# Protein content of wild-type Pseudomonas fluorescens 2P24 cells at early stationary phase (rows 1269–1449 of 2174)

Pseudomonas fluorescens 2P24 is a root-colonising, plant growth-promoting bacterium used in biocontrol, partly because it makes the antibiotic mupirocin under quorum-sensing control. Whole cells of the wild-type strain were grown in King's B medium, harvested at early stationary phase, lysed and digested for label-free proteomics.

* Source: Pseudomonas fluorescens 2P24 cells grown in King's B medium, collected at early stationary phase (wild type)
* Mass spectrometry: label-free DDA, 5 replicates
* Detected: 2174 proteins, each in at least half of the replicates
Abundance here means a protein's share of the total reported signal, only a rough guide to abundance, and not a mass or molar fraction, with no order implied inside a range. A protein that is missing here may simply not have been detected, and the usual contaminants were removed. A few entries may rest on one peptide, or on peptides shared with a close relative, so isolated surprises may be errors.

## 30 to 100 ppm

| gene or accession | protein name |
| --- | --- |
| 2735113753 | Genome1_00005 gamma-aminobutyrate:proton symporter AAT family |
| 2735113818 | Genome1_00070 hemF coproporphyrinogen oxidase |
| 2735113832 | Genome1_00084 MoxR-like ATPase |
| 2735113881 | Genome1_00133 Ribosomal protein S18 acetylase RimI |
| 2735114080 | Genome1_00332 glutamate-cysteine ligase |
| 2735114117 | Genome1_00369 hypothetical protein |
| 2735114131 | Genome1_00383 amino acid ABC transporter membrane protein 1 PAAT family |
| 2735114132 | Genome1_00384 amino acid ABC transporter substrate-binding protein PAAT family |
| 2735114150 | Genome1_00402 hisH1 imidazole glycerol phosphate synthase subunit hisH |
| 2735114327 | Genome1_00579 Glycosyltransferase involved in cell wall bisynthesis |
| 2735114328 | Genome1_00580 Mig-14 protein |
| 2735114354 | Genome1_00606 Uncharacterised protein family (UPF0227) |
| 2735114471 | Genome1_00723 Signal transduction histidine kinase |
| 2735114504 | Genome1_00756 cueR transcriptional regulator MerR family |
| 2735114514 | Genome1_00766 adenosine deaminase |
| 2735114540 | Genome1_00792 OmpA family protein |
| 2735114614 | Genome1_00867 L-lactate dehydrogenase complex protein LldE |
| 2735114663 | Genome1_00916 sulfite reductase (NADPH) flavoprotein alpha-component |
| 2735114685 | Genome1_00938 transcriptional regulator GntR family |
| 2735114704 | Genome1_00957 rng RNAse G |
| 2735114720 | Genome1_00973 UPF0042 nucleotide-binding protein |
| 2735114744 | Genome1_00997 glycerate dehydrogenase |
| 2735114777 | Genome1_01030 queA S-adenosylmethionine:tRNA ribosyltransferase-isomerase |
| 2735114800 | Genome1_01053 Putative negative regulator of RcsB-dependent stress response |
| 2735114824 | Genome1_01077 cmoA tRNA (cmo5U34)-methyltransferase |
| 2735114870 | Genome1_01123 hypothetical protein |
| 2735114886 | Genome1_01139 Protein of unknown function (DUF4197) |
| 2735114930 | Genome1_01183 ispF 2-C-methyl-D-erythritol 2 4-cyclodiphosphate synthase |
| 2735114983 | Genome1_01236 Putative quorum-sensing-regulated virulence factor |
| 2735114994 | Genome1_01247 KUP system potassium uptake protein |
| 2735115013 | Genome1_01266 hisQ amino acid ABC transporter membrane protein 1 PAAT family |
| 2735115030 | Genome1_01283 dinG ATP-dependent DNA helicase DinG |
| 2735115035 | Genome1_01288 outer membrane lipoprotein SlyB |
| 2735115073 | Genome1_01326 Glucokinase |
| 2735115216 | Genome1_01469 rpoE RNA polymerase sigma-24 subunit RpoE |
| 2735115220 | Genome1_01473 Putative Zn-dependent protease contains TPR repeats |
| 2735115276 | Genome1_01529 Aspartyl/Asparaginyl beta-hydroxylase |
| 2735115288 | Genome1_01541 ATP-binding cassette subfamily B multidrug efflux pump |
| 2735115289 | Genome1_01542 ppiA peptidyl-prolyl cis-trans isomerase A (cyclophilin A) |
| 2735115362 | Genome1_01615 flagellar hook-associated protein 1 FlgK |
| 2735115375 | Genome1_01628 fliG flagellar motor switch protein FliG |
| 2735115376 | Genome1_01629 flagellar assembly protein FliH |
| 2735115406 | Genome1_01659 Protein of unknown function (DUF2802) |
| 2735115437 | Genome1_01690 UPF0176 protein |
| 2735115448 | Genome1_01701 5-methylthioadenosine/S-adenosylhomocysteine deaminase |
| 2735115458 | Genome1_01711 ihfB integration host factor subunit beta |
| 2735115470 | Genome1_01723 NDP-sugar epimerase includes UDP-GlcNAc-inverting 4 6-dehydratase FlaA1 and capsular polysaccharide biosynthesis protein EpsC |
| 2735115496 | Genome1_01749 acyl-CoA thioesterase-1 |
| 2735115513 | Genome1_01766 transcriptional regulator MarR family |
| 2735115536 | Genome1_01789 hypothetical protein |
| 2735115555 | Genome1_01808 CheW protein |
| 2735115571 | Genome1_01824 Thiol:disulfide interchange protein DsbC |
| 2735115577 | Genome1_01830 diaminobutyrate aminotransferase apoenzyme |
| 2735115626 | Genome1_01879 rmf ribosome modulation factor |
| 2735115820 | Genome1_02073 hypothetical protein (DUF2242) |
| 2735115849 | Genome1_02102 Acyl-CoA dehydrogenase N-terminal domain |
| 2735115875 | Genome1_02128 hypothetical protein |
| 2735116008 | Genome1_02261 microcin C transport system ATP-binding protein |
| 2735116012 | Genome1_02265 ppiC-2 peptidyl-prolyl cis-trans isomerase C |
| 2735116075 | Genome1_02328 Predicted oxidoreductase |
| 2735116130 | Genome1_02383 two-component system chemotaxis family sensor kinase CheA |
| 2735116132 | Genome1_02385 cheY-1 two-component system chemotaxis family response regulator CheY |
| 2735116160 | Genome1_02413 alkyl hydroperoxide reductase subunit F |
| 2735116259 | Genome1_02512 PA1828 NAD(P)-dependent dehydrogenase short-chain alcohol dehydrogenase family |
| 2735116280 | Genome1_02533 2 4-dienoyl-CoA reductase |
| 2735116364 | Genome1_02617 hypothetical protein |
| 2735116478 | Genome1_02731 respiratory nitrate reductase chaperone NarJ |
| 2735116529 | Genome1_02782 cyclohexadienyl dehydratase |
| 2735116541 | Genome1_02794 Uncharacterized conserved protein Alpha-E superfamily |
| 2735116606 | Genome1_02859 mannitol 2-dehydrogenase |
| 2735116627 | Genome1_02880 membrane fusion protein multidrug efflux system |
| 2735116670 | Genome1_02923 NADPH:quinone reductase |
| 2735116866 | Genome1_03119 Aldehyde dehydrogenase family protein |
| 2735116938 | Genome1_03191 Uncharacterized protein YjbI contains pentapeptide repeats |
| 2735116987 | Genome1_03240 gal galactose 1-dehydrogenase |
| 2735117029 | Genome1_03282 amino acid ABC transporter ATP-binding protein PAAT family |
| 2735117157 | Genome1_03410 GST-like protein |
| 2735117380 | Genome1_03633 polyketide biosynthesis enoyl-CoA hydratase PksI |
| 2735117383 | Genome1_03636 hydroxymethylglutaryl-CoA synthase |
| 2735117545 | Genome1_03798 Predicted N-acyltransferase GNAT family |
| 2735117741 | Genome1_03994 uvrB Excinuclease ABC subunit B |
| 2735117805 | Genome1_04058 hypothetical protein |
| 2735117827 | Genome1_04080 cysteine desulfurase |
| 2735117847 | Genome1_04100 Inactive transglutaminase fused to 7 transmembrane helices |
| 2735117962 | Genome1_04215 acyl-CoA dehydrogenase |
| 2735118083 | Genome1_04336 KDO2-lipid IV(A) lauroyltransferase |
| 2735118096 | Genome1_04349 HAD-superfamily subfamily IB hydrolase TIGR01490 |
| 2735118115 | Genome1_04368 hypothetical protein |
| 2735118144 | Genome1_04397 long-chain fatty acid transport protein |
| 2735118151 | Genome1_04404 nicotinate-nucleotide-dimethylbenzimidazole phosphoribosyltransferase |
| 2735118154 | Genome1_04407 L-threonine O-3-phosphate decarboxylase |
| 2735118182 | Genome1_04435 Peroxiredoxin |
| 2735118184 | Genome1_04437 wrbA NAD(P)H dehydrogenase (quinone) |
| 2735118210 | Genome1_04463 cheR2 MCP methyltransferase CheR-type |
| 2735118211 | Genome1_04464 CheW protein |
| 2735118314 | Genome1_04567 UPF0716 protein FxsA |
| 2735118325 | Genome1_04578 nth DNA-(apurinic or apyrimidinic site) lyase /endonuclease III |
| 2735118339 | Genome1_04592 ornithine carbamoyltransferase |
| 2735118343 | Genome1_04596 glycerol uptake facilitator protein |
| 2735118377 | Genome1_04630 queE 7-carboxy-7-deazaguanine synthase |
| 2735118388 | Genome1_04641 DNA-binding regulatory protein YebC/PmpR family |
| 2735118395 | Genome1_04648 Diadenosine tetraphosphate (Ap4A) hydrolase |
| 2735118433 | Genome1_04686 kgtP MFS transporter MHS family alpha-ketoglutarate permease |
| 2735118517 | Genome1_04770 lipopolysaccharide export system permease protein |
| 2735118608 | Genome1_04861 sspA RNA polymerase-associated protein |
| 2735118615 | Genome1_04868 acadl3 acyl-CoA dehydrogenase |
| 2735118644 | Genome1_04897 hypothetical protein |
| 2735118713 | Genome1_04966 hypothetical protein |
| 2735118727 | Genome1_04980 outer membrane lipoprotein LolB |
| 2735118749 | Genome1_05002 gamma-glutamyltransferase 1 Threonine peptidase. MEROPS family T03 |
| 2735118758 | Genome1_05011 |
| 2735118760 | Genome1_05013 hypothetical protein |
| 2735118812 | Genome1_05065 hypothetical protein |
| 2735118870 | Genome1_05123 diguanylate cyclase/phosphodiesterase with PAS/PAC sensor(s) |
| 2735118883 | Genome1_05136 Catalase |
| 2735118884 | Genome1_05137 mscL large conductance mechanosensitive channel |
| 2735118966 | Genome1_05219 membrane-bound lytic murein transglycosylase B |
| 2735118971 | Genome1_05224 hypothetical protein |
| 2735119018 | Genome1_05271 1-acyl-sn-glycerol-3-phosphate acyltransferases |
| 2735119023 | Genome1_05276 Protein of unknown function (DUF2491) |
| 2735119049 | Genome1_05302 diaminohydroxyphosphoribosylaminopyrimidine deaminase |
| 2735119061 | Genome1_05314 dTDP-4-dehydrorhamnose reductase |
| 2735119153 | Genome1_05406 Uncharacterized membrane protein YhaH DUF805 family |
| 2735119155 | Genome1_05408 histidine triad (HIT) family protein |
| 2735119165 | Genome1_05418 phosphoglycolate phosphatase |
| 2735119182 | Genome1_05435 rsmA dimethyladenosine transferase |
| 2735119185 | Genome1_05438 thiosulfate sulfurtransferase |
| 2735119190 | Genome1_05443 cca tRNA nucleotidyltransferase (CCA-adding enzyme) |
| 2735119194 | Genome1_05447 tsaD O-sialoglycoprotein endopeptidase |
| 2735119205 | Genome1_05458 pqqB pyrroloquinoline quinone biosynthesis protein B |
| 2735119212 | Genome1_05465 hypothetical protein |
| 2735119290 | Genome1_05543 betB betaine aldehyde dehydrogenase |
| 2735119296 | Genome1_05549 dbpA ATP-dependent RNA helicase DbpA |
| 2735119315 | Genome1_05568 epd erythrose 4-phosphate dehydrogenase |
| 2735119324 | Genome1_05577 Uncharacterized conserved protein MAPEG superfamily |
| 2735119375 | Genome1_05628 hypothetical protein |
| 2735119380 | Genome1_05633 metW methionine biosynthesis protein MetW |
| 2735119385 | Genome1_05638 trmB tRNA (guanine-N(7)-)-methyltransferase |
| 2735119399 | Genome1_05652 hypothetical protein |
| 2735119475 | Genome1_05728 spuI glutamate--putrescine ligase |
| 2735119568 | Genome1_05821 hypothetical protein |
| 2735119577 | Genome1_05830 xpt xanthine phosphoribosyltransferase |
| 2735119592 | Genome1_05845 hypothetical protein |
| 2735119606 | Genome1_05859 RNAse PH |
| 2735119614 | Genome1_05867 outer membrane transport energization protein ExbB |
| 2735119638 | Genome1_05891 FHA domain protein |
| 2735119655 | Genome1_05908 hypothetical protein |
| 2735119687 | Genome1_05940 hypothetical protein |
| 2735119727 | Genome1_05980 rsmG 16S rRNA m(7)G-527 methyltransferase |
| 2735119729 | Genome1_05982 mnmE tRNA modification GTPase trmE |

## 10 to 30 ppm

| id | description |
| --- | --- |
| 2735113914 | Genome1_00166 phoU phosphate uptake regulator PhoU |
| 2735113984 | Genome1_00236 cysA sulfate transport system ATP-binding protein |
| 2735114322 | Genome1_00574 waaP heptose I phosphotransferase |
| 2735114340 | Genome1_00592 Predicted oxidoreductase |
| 2735114396 | Genome1_00648 hypothetical protein |
| 2735114795 | Genome1_01048 rlmN 23S rRNA m(2)A-2503 methyltransferase |
| 2735114876 | Genome1_01129 tRNA threonylcarbamoyladenosine biosynthesis protein TsaB |
| 2735114902 | Genome1_01155 glnD UTP--GlnB (protein PII) uridylyltransferase GlnD |
| 2735115012 | Genome1_01265 hisM amino acid ABC transporter membrane protein 2 PAAT family |
| 2735115038 | Genome1_01291 hypothetical protein |
| 2735115063 | Genome1_01316 arginine:ornithine antiporter / lysine permease |
| 2735115109 | Genome1_01362 gntT gluconate permease GntT |
| 2735115151 | Genome1_01404 transcriptional regulator TetR family |
| 2735115172 | Genome1_01425 protein of unknown function (DUF4917) |
| 2735115223 | Genome1_01476 peroxiredoxin Q/BCP |
| 2735115548 | Genome1_01801 molybdopterin molybdochelatase |
| 2735115629 | Genome1_01882 D-alanyl-D-alanine carboxypeptidase / D-alanyl-D-alanine-endopeptidase (penicillin-binding protein 4) |
| 2735116466 | Genome1_02719 putative protease |
| 2735116572 | Genome1_02825 sodium/proton antiporter NhaB family |
| 2735116610 | Genome1_02863 sorbitol-binding protein /mannitol-binding protein |
| 2735116669 | Genome1_02922 mexT transcriptional regulator LysR family |
| 2735117349 | Genome1_03602 transcriptional regulator IclR family |
| 2735117959 | Genome1_04212 ABC-2 type transport system ATP-binding protein |
| 2735118178 | Genome1_04431 multi-sensor hybrid histidine kinase |
| 2735118206 | Genome1_04459 flagellar hook protein FlgE |
| 2735118256 | Genome1_04509 aotQ L-arginine ABC transporter membrane protein /L-ornithine ABC transporter membrane protein |
| 2735118676 | Genome1_04929 hypothetical protein |
| 2735118791 | Genome1_05044 dksA transcriptional regulator TraR/DksA family |
| 2735119154 | Genome1_05407 hypothetical protein |
| 2735119300 | Genome1_05553 ElaA protein |
| 2735119552 | Genome1_05805 glutathione S-transferase |